Title: A0A287TIC3 (Uncharacterized protein) in Hordeum vulgare

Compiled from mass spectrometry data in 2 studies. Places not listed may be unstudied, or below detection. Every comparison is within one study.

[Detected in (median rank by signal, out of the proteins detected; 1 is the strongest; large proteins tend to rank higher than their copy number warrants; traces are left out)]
root: #1000 of 1900 (1 study)
shoot: #1200 of 1800 (1 study)
root tip: #2100 of 3900 (1 study)